Small ribosomal subunit protein eS30 (FAU), Bos taurus

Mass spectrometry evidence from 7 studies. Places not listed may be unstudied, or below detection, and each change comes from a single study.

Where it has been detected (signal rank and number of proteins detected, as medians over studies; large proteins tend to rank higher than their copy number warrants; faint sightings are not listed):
- myoblasts  #240 of 4800 (1 study)
- MDBK cells  #510 of 3100 (1 study)
- MDBK cells (Bos taurus with Caprine alphaherpesvirus 1)  #590 of 3100 (1 study)
- anterior pituitary  #720 of 3800 (1 study)
- testis  #890 of 4400 (1 study)

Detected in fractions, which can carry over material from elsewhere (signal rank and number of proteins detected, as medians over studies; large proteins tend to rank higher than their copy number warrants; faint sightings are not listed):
- ovarian cortex, decellularized extracellular matrix  #260 of 1900 (1 study)
- ovarian medulla, decellularized extracellular matrix  #430 of 2200 (1 study)
- uterine fluid, extracellular vesicles  #430 of 2100 (1 study)

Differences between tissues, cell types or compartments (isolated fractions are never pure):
- outer cortex region 1 vs outer cortex region 2 — insoluble fraction of lens cortex fiber cells from bovine lenses — 4-fold higher (n=4)